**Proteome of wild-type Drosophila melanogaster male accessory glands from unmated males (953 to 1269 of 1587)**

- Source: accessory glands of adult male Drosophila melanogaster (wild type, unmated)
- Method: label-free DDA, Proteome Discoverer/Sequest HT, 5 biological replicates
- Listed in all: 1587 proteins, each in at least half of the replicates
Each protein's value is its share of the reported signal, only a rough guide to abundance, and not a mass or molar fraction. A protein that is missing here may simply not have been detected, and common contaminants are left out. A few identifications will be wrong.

953. Gos28, Golgi SNAP receptor complex member 1 [Q9VE50]; 16 ppm
954. CG43798, Uncharacterized protein [M9PBZ7]; 16 ppm
955. BcDNA.GH02384, BcDNA.GH02384 [Q9Y168]; 16 ppm
956. Lerp, Lysosomal enzyme receptor protein, isoform E [A0A0B4KH68]; 16 ppm
957. bic, Transcription factor BTF3 [Q7KM15]; 16 ppm
958. ttm50, Mitochondrial import inner membrane translocase subunit TIM50 [A0A0S0X8K7]; 16 ppm
959. Membrin, Probable Golgi SNAP receptor complex member 2 [Q9VRL2]; 16 ppm
960. nmd, GH08677p [Q9VL02]; 16 ppm
961. Dmel\CG17919, GH14494p [Q9VI09]; 16 ppm
962. kcc, Kazachoc, isoform D [Q8MLQ5]; 16 ppm
963. Npc1a, Niemann-Pick type C-1a, isoform A [Q9VL24]; 16 ppm
964. CG5548, NADH dehydrogenase [ubiquinone] 1 beta subcomplex subunit 7 [Q9VXZ0]; 16 ppm
965. rl, Mitogen-activated protein kinase ERK-A [P40417]; 16 ppm
966. Arl8, ADP-ribosylation factor-like protein 8 [Q9VHV5]; 15 ppm
967. Cndp2, Carnosine dipeptidase 2, isoform A [Q8MT58]; 15 ppm
968. Prosbeta5, Proteasome subunit beta [Q7K148]; 15 ppm
969. Dmel\CG9577, Delta(3,5)-Delta(2,4)-dienoyl-CoA isomerase, mitochondrial [Q9W5W8]; 15 ppm
970. Vps13, Intermembrane lipid transfer protein Vps13 [A1Z713]; 15 ppm
971. CG1532, Glyoxalase domain-containing protein 4 [Q9VRD4]; 15 ppm
972. CG1299, CLIP domain-containing serine protease [Q9VZH5]; 15 ppm
973. SmD3, Small nuclear ribonucleoprotein Sm D3 [O44437]; 15 ppm
974. AnxB10, Annexin B10 [P22465]; 15 ppm
975. CG8397, DUF2012 domain-containing protein [A1ZA83]; 15 ppm
976. CG34191, Ubiquitin-fold modifier 1 [A0A0B4LFP4]; 15 ppm
977. Taldo, Probable transaldolase [Q9W1G0]; 15 ppm
978. wus, DnaJ homolog subfamily C member 22 [Q9VX95]; 15 ppm
979. CG4293, EG:65F1.1 protein [O76896]; 15 ppm
980. NLaz, Neural lazarillo, isoform A [Q8SXR1]; 15 ppm
981. Cpr64Ad, Cuticular protein 64Ad [Q9VZF9]; 15 ppm
982. Csp, Cysteine string protein, isoform D [M9PG83]; 15 ppm
983. Rpn8, 26S proteasome non-ATPase regulatory subunit 7 [P26270]; 15 ppm
984. Gfat2, Glutamine--fructose-6-phosphate transaminase (isomerizing) [Q9VAW3]; 15 ppm
985. Rpn7, 26S proteasome non-ATPase regulatory subunit 6 [Q9V3G7]; 15 ppm
986. Dmel\CG11961, FXNA-like protease [Q4U2G8]; 15 ppm
987. Prx2540-2, Peroxiredoxin 2540-2 [Q7JX87]; 15 ppm
988. CkIIbeta, Casein kinase II subunit beta [P08182]; 15 ppm
989. CG3287, Klaroid, isoform D [A1Z6Q0]; 14 ppm
990. CG10527, Farnesoic acid O-methyl transferase domain-containing protein [Q9W2M4]; 14 ppm
991. Nop10, H/ACA ribonucleoprotein complex subunit 3 [Q9V5P6]; 14 ppm
992. CG8680, NADH dehydrogenase [ubiquinone] iron-sulfur protein 6, mitochondrial [Q9VMU0]; 14 ppm
993. VhaAC45, V-type proton ATPase subunit S1 [Q7JR49]; 14 ppm
994. Top2, DNA topoisomerase 2 [P15348]; 14 ppm
995. AP-2alpha, AP-2 complex subunit alpha [P91926]; 14 ppm
996. smp-30, Regucalcin [H8F4T3]; 14 ppm
997. AGO2, Protein argonaute-2 [Q9VUQ5]; 14 ppm
998. CG32441, ER membrane protein complex subunit 10 [Q8IPT1]; 14 ppm
999. TFAM, Mitochondrial transcription factor A, isoform B [Q86BR8]; 14 ppm
1000. Dmel\CG3702, LP05054p [Q9VQX6]; 14 ppm
1001. CG5028, Isocitrate dehydrogenase (NAD(+)) 3 non-catalytic subunit gamma, isoform D [A8JRC1]; 14 ppm
1002. PPO1, tyrosinase [Q7K2W6]; 14 ppm
1003. CG2791, CD98 heavy chain, isoform G [A0A0B4KGE4]; 14 ppm
1004. Dek, Dek, isoform B [Q8T0D3]; 14 ppm
1005. Gp210, Nuclear pore membrane glycoprotein 210 [A1Z6H7]; 14 ppm
1006. Prosalpha2, Proteasome subunit alpha type-2 [P40301]; 14 ppm
1007. BcDNA:RH09070, RH09070p [Q9W4U2]; 14 ppm
1008. Tim9a, Mitochondrial import inner membrane translocase subunit [X2JEU5]; 14 ppm
1009. Sps1, Inactive selenide, water dikinase-like protein [O18373]; 14 ppm
1010. Ank, Ankyrin, isoform B [Q0KIE7]; 13 ppm
1011. GlyP, Alpha-1,4 glucan phosphorylase [A4UZZ4]; 13 ppm
1012. CG9350, Complex I-B14.7 [Q7JYH3]; 13 ppm
1013. CG2111, Aminopeptidase [Q9W2S7]; 13 ppm
1014. 26-29-p, 26-29kD-proteinase [Q9V3U6]; 13 ppm
1015. Nc73EF, Neural conserved at 73EF, isoform F [Q8IQQ0]; 13 ppm
1016. path, Proton-coupled amino acid transporter-like protein pathetic [Q9VT04]; 13 ppm
1017. Nsf2, Vesicle-fusing ATPase 2 [P54351]; 13 ppm
1018. CG5885, Signal sequence receptor subunit gamma [Q9VL69]; 13 ppm
1019. lig, Lingerer, isoform H [A0A0B4K7U5]; 13 ppm
1020. CG1707, Glyoxalase I [A1Z6X6]; 13 ppm
1021. CG33123, Leucyl-tRNA synthetase [Q9VQR8]; 13 ppm
1022. D1, D1 chromosomal protein, isoform C [A4V2K7]; 13 ppm
1023. sda, AT30002p [Q9VBA3]; 13 ppm
1024. alpha-PheRS, Phenylalanine--tRNA ligase alpha subunit [Q9W3J5]; 13 ppm
1025. Coprox, Coproporphyrinogen oxidase [X2J9R2]; 13 ppm
1026. Acat1, Acetyl-CoA acetyltransferase 1, isoform A [Q9W3N9]; 13 ppm
1027. Dmel\CG9281, ATP-binding cassette sub-family F member 2 [Q9VXR5]; 13 ppm
1028. mtg, Mind the gap, isoform E [A0A0C4DHF5]; 13 ppm
1029. Fer1HCH, Ferritin heavy chain [Q7KRU8]; 12 ppm
1030. ncm, Pre-mRNA-splicing factor CWC22 homolog [Q9VJ87]; 12 ppm
1031. CG5525, T-complex protein 1 subunit delta [Q9VK69]; 12 ppm
1032. CG7523, Transmembrane protein 192 [Q9VEH2]; 12 ppm
1033. Ahcy, Adenosylhomocysteinase [Q27580]; 12 ppm
1034. CG9525, Uncharacterized protein, isoform B [M9PCM0]; 12 ppm
1035. CG10638, Uncharacterized protein, isoform A [Q9VTY2]; 12 ppm
1036. CLIP-190, Cytoplasmic linker protein 190, isoform M [E1JHJ9]; 12 ppm
1037. Dmel\CG7289, LD12115p [Q9VQ60]; 12 ppm
1038. Dmel\CG9175, FI09914p [Q9VMH4]; 12 ppm
1039. SmB, Small nuclear ribonucleoprotein-associated protein B [Q05856]; 12 ppm
1040. Prosbeta3, Proteasome subunit beta type-3 [Q9XYN7]; 12 ppm
1041. CG8486, Piezo-type mechanosensitive ion channel component [E1JHB4]; 12 ppm
1042. Ras64B, Ras-like protein 2 [P04388]; 12 ppm
1043. tzn, hydroxyacylglutathione hydrolase [Q9VPB3]; 12 ppm
1044. CG30122, Uncharacterized protein, isoform C [E1JGL8]; 12 ppm
1045. grsm, GH27579p [Q9V3D8]; 12 ppm
1046. Lon, Lon protease homolog, mitochondrial [Q7KUT2]; 12 ppm
1047. CaMKII, Calcium/calmodulin-dependent protein kinase [A4V134]; 11 ppm
1048. AcCoAS, Acetyl-coenzyme A synthetase [Q9VP61]; 11 ppm
1049. Ak1, Adenylate kinase 1 [Q8IQG9]; 11 ppm
1050. Csat, CMP-sialic acid/UDP-galactose transporter [Q9W4W6]; 11 ppm
1051. CG43056, Uncharacterized protein [M9ND23]; 11 ppm
1052. CG32069, Immediate early response 3-interacting protein 1 [Q9VTE1]; 11 ppm
1053. CG4332, Cleft lip and palate transmembrane protein 1-like protein [Q9VYG3]; 11 ppm
1054. CG1236, Glyoxylate reductase/hydroxypyruvate reductase [Q8I725]; 11 ppm
1055. Cand1, Cullin-associated and neddylation-dissociated 1, isoform B [M9PB90]; 11 ppm
1056. CG5384, Ubiquitin carboxyl-terminal hydrolase [Q9VKZ8]; 11 ppm
1057. scrib, Scribble, isoform T [A0A0B4KI37]; 11 ppm
1058. Atx2, Ataxin-2, isoform D [A0A0B4LH64]; 11 ppm
1059. CG34295, Peptidase S1 domain-containing protein [A8JRF1]; 11 ppm
1060. CG5703, NADH dehydrogenase (Ubiquinone) 24 kDa subunit, isoform A [Q9VX36]; 11 ppm
1061. eRF1, Eukaryotic peptide chain release factor subunit 1 [M9PD27]; 11 ppm
1062. Drp1, Dynamin-1-like protein [Q9VQE0]; 11 ppm
1063. uex, Unextended protein [A0A0B7P9G0]; 11 ppm
1064. Tom70, FI03495p [Q9VKC8]; 11 ppm
1065. Spn43Ab, FI01422p [A1Z6V5]; 11 ppm
1066. CG34120, Lipid droplet defective, isoform C [Q0KHQ2]; 11 ppm
1067. Vps4, Vesicle-fusing ATPase [Q9Y162]; 11 ppm
1068. Dmel\CG11980, RE51612p [Q8INP9]; 11 ppm
1069. Dmel\CG12171, RE01652p [Q9VNF3]; 11 ppm
1070. Aats-val, Valyl-tRNA synthetase [Q0E993]; 11 ppm
1071. Fim, FI19014p1 [Q8IQZ7]; 11 ppm
1072. CG5946, NADH-cytochrome b5 reductase [X2JGK6]; 10 ppm
1073. 38C.55, Lysosomal Pro-X carboxypeptidase [Q9VIM0]; 10 ppm
1074. CG17202, c-Myc-binding protein homolog [Q9VG76]; 10 ppm
1075. TrxT, GEO13083p1 [X2JID2]; 10 ppm
1076. Aats-tyr, Tyrosine--tRNA ligase [Q9VV60]; 10 ppm
1077. pr, 6-pyruvoyl tetrahydrobiopterin synthase [P48611]; 10 ppm
1078. Rab5, Ras-related protein Rab5 [Q9V3I2]; 10 ppm
1079. QIL1, MICOS complex subunit MIC13 homolog QIL1 [Q9VVH3]; 10 ppm
1080. mts, Serine/threonine-protein phosphatase [X2JDI1]; 10 ppm
1081. CG11005, LD44221p [Q8SX57]; 10 ppm
1082. cpb, F-actin-capping protein subunit beta [M9PBN7]; 10 ppm
1083. CG4729, 1-Acylglycerol-3-phosphate O-acyltransferase 3, isoform A [Q9VV51]; 10 ppm
1084. nebu, HL01062p [Q9VU17]; 10 ppm
1085. Rab4, Rab4 protein [Q7KY04]; 9.9 ppm
1086. CG34132, Mitochondrial import inner membrane translocase subunit [Q0E8V7]; 9.9 ppm
1087. BcDNA:RE33866, ATP synthase F1 subunit epsilon [Q0E8X8]; 9.8 ppm
1088. eIF2B-delta, Eukaryotic translation initiation factor 2B subunit delta, isoform A [Q9W1Q8]; 9.8 ppm
1089. anon-WO0140519.48, 10 kDa heat shock protein, mitochondrial [Q9VFN5]; 9.8 ppm
1090. Dmel\CG6398, LD36024p [Q9VX17]; 9.8 ppm
1091. GlnRS, Probable glutamine--tRNA ligase [Q9Y105]; 9.7 ppm
1092. Arp1, Actin-related protein 1 [P45889]; 9.7 ppm
1093. CG12056, Neuferricin homolog [Q9W376]; 9.7 ppm
1094. Obp99c, GEO07291p1 [Q9VAI9]; 9.7 ppm
1095. Neb-cGP, Neb-cGP, isoform A [Q9W2U8]; 9.6 ppm
1096. CG11089, 5-aminoimidazole-4-carboxamide ribonucleotide formyltransferase [Q9VC18]; 9.6 ppm
1097. bgm, Bubblegum, isoform C [B5RIV0]; 9.6 ppm
1098. sinu, Sinuous [Q9VRM3]; 9.6 ppm
1099. Sord1, Sorbitol dehydrogenase [O97479]; 9.5 ppm
1100. Wbp2, GM01318p [Q95SE8]; 9.5 ppm
1101. Rab8, LD44762p [O18338]; 9.5 ppm
1102. Tom5, RH17559p [Q8IRD0]; 9.5 ppm
1103. CG12082, Ubiquitin carboxyl-terminal hydrolase [Q9VZU7]; 9.4 ppm
1104. CG3662, Integral membrane protein 2 [Q2PDW1]; 9.4 ppm
1105. whd, Carnitine O-palmitoyltransferase [Q7JQH9]; 9.4 ppm
1106. Ncc69, Sodium chloride cotransporter 69, isoform E [M9PI37]; 9.3 ppm
1107. CG6463, NADH dehydrogenase (Ubiquinone) 13 kDa B subunit [Q9VTB4]; 9.3 ppm
1108. CG12304, AaRS-interacting multifunctional protein 2, isoform B [Q8T060]; 9.2 ppm
1109. CG45546, TIL domain-containing protein [A0A0B4LHW5]; 9.1 ppm
1110. UK114, RutC family protein UK114 [Q9V3W0]; 9.1 ppm
1111. Fas1, Fasciclin 1, isoform G [A0A0B4KH94]; 9.1 ppm
1112. mrva, Lysosomal dipeptide transporter MFSD1 [Q9VS47]; 9.1 ppm
1113. CG17838, Syncrip, isoform J [A0A0B4KHT5]; 9.1 ppm
1114. Alg9, Alpha-1,2-mannosyltransferase Alg9 [Q9VBV8]; 9 ppm
1115. Manf, Mesencephalic astrocyte-derived neurotrophic factor homolog [Q9XZ63]; 9 ppm
1116. RhoGDI, Rho GDP-dissociation inhibitor 3 [Q9VW59]; 8.9 ppm
1117. CG12400, NADH dehydrogenase [ubiquinone] 1 subunit C2 [Q9VQM2]; 8.9 ppm
1118. coro, Coronin [A0A0B4KEU5]; 8.9 ppm
1119. Syx18, Syntaxin-18 [Q9VC58]; 8.9 ppm
1120. Sin3A, Sin3A, isoform I [A0A0B4LF93]; 8.8 ppm
1121. CG4991, Uncharacterized protein, isoform D [M9PHT8]; 8.8 ppm
1122. AlaRS, Alanine--tRNA ligase, cytoplasmic [Q9VLM8]; 8.7 ppm
1123. eIF2B-beta, EG:100G10.3 protein [O76863]; 8.7 ppm
1124. CG7033, CCT-beta [Q9W392]; 8.7 ppm
1125. Dmel\CG6028, GH23390p [Q95SI7]; 8.6 ppm
1126. PH4alphaEFB, Procollagen-proline 4-dioxygenase [Q9VA69]; 8.6 ppm
1127. CAP, CAP, isoform U [A0A0B4K7W2]; 8.6 ppm
1128. Srp14, Signal recognition particle 14 kDa protein [Q9VDL0]; 8.6 ppm
1129. Dmel\CG6180, GH25425p [Q9VK60]; 8.5 ppm
1130. wol, Dolichyl-phosphate beta-glucosyltransferase [Q9VLQ1]; 8.5 ppm
1131. Elongin-C, Elongin-C [Q7JWD6]; 8.4 ppm
1132. blot, Bloated tubules, isoform B [Q8IQQ7]; 8.3 ppm
1133. CG6206, Alpha-mannosidase [Q9VKV1]; 8.3 ppm
1134. eIF1, Eukaryotic translation initiation factor eIF1 [Q9VZS3]; 8.3 ppm
1135. Pabp2, Polyadenylate-binding protein 2 [Q7KNF2]; 8.3 ppm
1136. CG7375, Ubiquitin conjugating enzyme E2M, isoform B [M9PBW0]; 8.2 ppm
1137. mRpL12, GM03767p [Q9VSR5]; 8.1 ppm
1138. EndoGI, Endonuclease G inhibitor, isoform A [Q9V3V9]; 8.1 ppm
1139. 128up, Guanylate binding protein 128up [P32234]; 8 ppm
1140. Dif, Dorsal-related immunity factor, isoform D [E1JHK1]; 7.9 ppm
1141. CG11255, Adenosine kinase [Q9VU38]; 7.9 ppm
1142. plexA, Plexin A, isoform A [Q9V491]; 7.9 ppm
1143. CG31515, BPTI/Kunitz inhibitor domain-containing protein [Q9VCM5]; 7.8 ppm
1144. CG6750, ER membrane protein complex subunit 3 [Q9VKR0]; 7.8 ppm
1145. Pvr, PDGF-and VEGF-receptor related, isoform E [Q7KTI8]; 7.8 ppm
1146. CG6767, Ribose-phosphate diphosphokinase [M9PF46]; 7.8 ppm
1147. CG5171, Trehalose 6-phosphate phosphatase [C9QPE7]; 7.7 ppm
1148. Pld3, GM01519p [Q9VIF2]; 7.7 ppm
1149. Arp3, Actin-related protein 3 [P32392]; 7.7 ppm
1150. Stim, Stromal interaction molecule homolog [P83094]; 7.7 ppm
1151. RanGAP, Ran GTPase-activating protein [Q9VIW3]; 7.5 ppm
1152. opa1-like, Dynamin-like 120 kDa protein, form S1 [A0A0B4LGF5]; 7.5 ppm
1153. bou, UPAR/Ly6 domain-containing protein bou [Q9W3T7]; 7.5 ppm
1154. ksh, Protein kish [Q9VWH8]; 7.5 ppm
1155. CG3652, Protein YIPF [Q9VQZ0]; 7.5 ppm
1156. r, Aspartate carbamoyltransferase [X2JFG0]; 7.5 ppm
1157. Dmel\CG8993, GEO01508p1 [Q9W022]; 7.4 ppm
1158. for, cGMP-dependent protein kinase, isozyme 2 forms cD4/T1/T3A/T3B [Q03043]; 7.4 ppm
1159. Caf1-55, Chromatin assembly factor 1 p55 subunit [Q24572]; 7.3 ppm
1160. Cpr49Ae, Cuticular protein 49Ae [Q95RB2]; 7.3 ppm
1161. Mecr, Enoyl-[acyl-carrier-protein] reductase, mitochondrial [Q9V6U9]; 7.3 ppm
1162. Fer2LCH, Ferritin [A0A0B4KHF0]; 7.2 ppm
1163. Gpo-1, Glycerol-3-phosphate dehydrogenase [Q7K569]; 7.2 ppm
1164. ALiX, ALG-2 interacting protein X [Q9VB05]; 7.1 ppm
1165. Pgant8, Polypeptide N-acetylgalactosaminyltransferase 8 [Q9VUT6]; 7.1 ppm
1166. Treh, Trehalase [A4UZR3]; 7 ppm
1167. Cctgamma, T-complex protein 1 subunit gamma [A4V303]; 7 ppm
1168. CG14621, Uncharacterized protein, isoform C [X2JGD7]; 7 ppm
1169. AhcyL1, Adenosylhomocysteinase-like 1 [Q9VZX9]; 6.9 ppm
1170. mon2, Protein MON2 homolog [X2J564]; 6.9 ppm
1171. Cog4, Conserved oligomeric Golgi complex subunit 4 [Q95TN4]; 6.9 ppm
1172. Acbp8, LD35087p [Q9VWD5]; 6.9 ppm
1173. Zw10, Centromere/kinetochore protein zw10 [Q9W4X9]; 6.9 ppm
1174. CG10602, Leukotriene A(4) hydrolase [A4V0U4]; 6.8 ppm
1175. DCTN1-p150, Dynactin subunit 1 [P13496]; 6.8 ppm
1176. capt, Adenylyl cyclase-associated protein [Q9VPX7]; 6.8 ppm
1177. Pgant4, N-acetylgalactosaminyltransferase 4 [Q8IA42]; 6.8 ppm
1178. pasi2, LD42595p [Q9VHF5]; 6.7 ppm
1179. Past1, AT21416p [Q8T8W3]; 6.7 ppm
1180. cpa, F-actin-capping protein subunit alpha [Q9W2N0]; 6.7 ppm
1181. CG4747, Glyoxylate reductase 1 homolog [X2JDP6]; 6.7 ppm
1182. CG12279, Sulfurtransferase [Q9VG33]; 6.7 ppm
1183. Irp-1A, Citrate hydro-lyase [Q9VCV4]; 6.6 ppm
1184. Vha13, V-type proton ATPase subunit G [Q9XZH6]; 6.6 ppm
1185. wdp, Protein windpipe [Q9W266]; 6.5 ppm
1186. Aats-thr, Threonyl-tRNA synthetase [Q8IP94]; 6.5 ppm
1187. Cct5, Chaperonin containing TCP1 subunit 5, isoform B [A1Z8U4]; 6.5 ppm
1188. Tsp42Ea, Tetraspanin [Q7K1I4]; 6.5 ppm
1189. Dmel\CG7565, FI19480p1 [Q9VSC9]; 6.5 ppm
1190. Aats-asp, Aspartate--tRNA ligase, cytoplasmic [Q7K0E6]; 6.5 ppm
1191. Tspo, GH02075p [Q9VPR1]; 6.5 ppm
1192. Vha36-1, V-type proton ATPase subunit D 1 [Q9V7D2]; 6.5 ppm
1193. AP-47, Adaptor protein complex 1, mu subunit [O62531]; 6.5 ppm
1194. Akap200, A kinase anchor protein 200, isoform D [Q86BM5]; 6.4 ppm
1195. Dhrs4, Dehydrogenase/reductase 4 [Q9VRJ4]; 6.4 ppm
1196. poe, Protein purity of essence [Q9VLT5]; 6.4 ppm
1197. Cyp9c1, Cytochrome P450 9c1 [Q9W130]; 6.4 ppm
1198. Adam, Eukaryotic translation initiation factor 3 subunit J [A0A0B4LF26]; 6.4 ppm
1199. Idgf4, Imaginal disc growth factor 4, isoform C [X2JEB6]; 6.4 ppm
1200. pgant6, Polypeptide N-acetylgalactosaminyltransferase [M9PBK1]; 6.4 ppm
1201. Ssadh, Succinate-semialdehyde dehydrogenase [Q9VBP6]; 6.3 ppm
1202. CG33138, 1,4-alpha-glucan branching enzyme [A1Z992]; 6.3 ppm
1203. Ak2, Adenylate kinase 2 [Q9U915]; 6.3 ppm
1204. Paics, Bifunctional phosphoribosylaminoimidazole carboxylase/phosphoribosylaminoimidazole succinocarboxamide synthetase [Q9I7S8]; 6.2 ppm
1205. Idgf3, Imaginal disc growth factor 3, isoform D [X2JA18]; 6.1 ppm
1206. rg, Rugose, isoform P [X2JE60]; 6.1 ppm
1207. Ggamma1, Guanine nucleotide-binding protein subunit gamma-1 [P38040]; 6.1 ppm
1208. tral, Trailer hitch, isoform D [M9PFF9]; 6.1 ppm
1209. Dmel\CG6195, AT06125p [Q9VDV2]; 6.1 ppm
1210. Rint1, RINT1-like protein [Q9VS46]; 6.1 ppm
1211. D2hgdh, D-2-hydroxyglutarate dehydrogenase, mitochondrial [Q7K511]; 6.1 ppm
1212. Vha44, V-type proton ATPase subunit C [Q9V7N5]; 6 ppm
1213. Grx1, Glutaredoxin-2, mitochondrial [Q9VVT6]; 6 ppm
1214. CG2144, GPI ethanolamine phosphate transferase 2 [A1Z705]; 6 ppm
1215. Spt5, Transcription elongation factor SPT5 [Q9V460]; 6 ppm
1216. CG4706, Aconitate hydratase, mitochondrial [Q8T4D6]; 6 ppm
1217. Rad23, UV excision repair protein RAD23 [Q8IMB7]; 6 ppm
1218. CG5793, oxaloacetate tautomerase [Q9VDE2]; 6 ppm
1219. CG9391, Inositol-1-monophosphatase [Q7KTW5]; 5.9 ppm
1220. nclb, Periodic tryptophan protein 1 homolog [A1Z8D0]; 5.9 ppm
1221. Dmel\CG5510, RE50040p [Q9VCC2]; 5.9 ppm
1222. Dg, Alpha-dystroglycan [Q8WR08]; 5.9 ppm
1223. tweek, Tweek, isoform I [M9MSI8]; 5.8 ppm
1224. CG10077, RNA helicase [Q8MZI3]; 5.8 ppm
1225. l(1)G0255, Fumarate hydratase [Q9W3X6]; 5.7 ppm
1226. Mst57Dc, Accessory gland-specific peptide 57Dc [Q9V3J3]; 5.7 ppm
1227. CG33205, Uncharacterized protein, isoform Q [M9PC30]; 5.7 ppm
1228. GCC185, FI04457p [Q9VGE4]; 5.7 ppm
1229. Sfp38D, Seminal fluid protein 38D [C4NAP3]; 5.6 ppm
1230. CG10407, Juvenile hormone binding protein 5, isoform A [Q9VEZ6]; 5.6 ppm
1231. pont, RuvB-like helicase 1 [Q9VH07]; 5.6 ppm
1232. CG2200, Uncharacterized protein, isoform B [X2JER0]; 5.6 ppm
1233. sec24, Secretory 24AB, isoform C [A0A0B4LEK8]; 5.6 ppm
1234. CG2658, Paraplegin, isoform A [Q9W4W8]; 5.5 ppm
1235. GlyRS, Glycine--tRNA ligase [Q9VUK8]; 5.5 ppm
1236. FKBP59, Peptidylprolyl isomerase [X2J5E8]; 5.3 ppm
1237. CG6673, Glutathione S transferase O2, isoform B [Q9VSL4]; 5.3 ppm
1238. Psat, Phosphoserine aminotransferase [Q9VAN0]; 5.3 ppm
1239. Ufd1, Ubiquitin fusion degradation protein 1 homolog [Q9VTF9]; 5.3 ppm
1240. AP-50, Adaptor protein complex 2, mu subunit, isoform A [O62530]; 5.3 ppm
1241. CG17514, Lethal (3) 80Fj, isoform A [Q7PLL6]; 5.3 ppm
1242. Nopp140, Nopp140, isoform E [M9PFZ1]; 5.3 ppm
1243. CG3590, Adenylosuccinate lyase [Q9VEP6]; 5.3 ppm
1244. CG2975, N-acetylgalactosaminide beta-1,3-galactosyltransferase [Q9VQH6]; 5.2 ppm
1245. CG31729, Phospholipid-transporting ATPase [X2JDZ6]; 5.2 ppm
1246. Dmel\CG5787, LD23647p [Q9VK59]; 5.2 ppm
1247. CG6726, N-acyl-aliphatic-L-amino acid amidohydrolase [Q9VCR2]; 5.2 ppm
1248. lolal, Longitudinals lacking protein-like [Q7KRI2]; 5.2 ppm
1249. CG5045, ATP-dependent Clp protease proteolytic subunit [Q9VKY3]; 5.2 ppm
1250. shot, Short stop, isoform H [A1Z9J3]; 5.1 ppm
1251. shep, Protein alan shepard [Q8MSV2]; 5.1 ppm
1252. AP-1gamma, AP-1 complex subunit gamma [Q7KVR8]; 5.1 ppm
1253. Cbp80, Nuclear cap-binding protein subunit 1 [Q7K4N3]; 5.1 ppm
1254. Cog2, Conserved oligomeric Golgi complex subunit 2 [Q9VF78]; 5.1 ppm
1255. CG11665, Hermes, isoform A [Q7JWI7]; 5.1 ppm
1256. Ak3, GTP:AMP phosphotransferase, mitochondrial [Q9VGU6]; 5.1 ppm
1257. Pgls, Probable 6-phosphogluconolactonase [Q9VZ64]; 5 ppm
1258. CG14184, Late endosomal/lysosomal adaptor and MAPK and MTOR activator 1 [Q9VW73]; 5 ppm
1259. yata, N-terminal kinase-like protein [Q9VAH7]; 4.9 ppm
1260. Cog8, Conserved oligomeric Golgi complex subunit 8 [Q9VKH0]; 4.9 ppm
1261. PPO2, Phenoloxidase 2 [Q9V521]; 4.9 ppm
1262. T-cp1, CCT-alpha [A4V391]; 4.9 ppm
1263. Ldsdh1, Short-chain dehydrogenase/reductase 3 [Q9W3K9]; 4.8 ppm
1264. CG43272, Uncharacterized protein, isoform D [A0A0B4K7E5]; 4.8 ppm
1265. Cog6, Conserved oligomeric Golgi complex subunit 6 [Q9V564]; 4.8 ppm
1266. eIF6, Eukaryotic translation initiation factor 6 [P56538]; 4.8 ppm
1267. Rab14, Ras-related protein Rab-14 [Q86BK8]; 4.8 ppm
1268. Gmap, Golgi microtubule-associated protein, isoform A [Q9VXU2]; 4.8 ppm
1269. Dmel\CG9171, RE67001p [Q7JRE1]; 4.8 ppm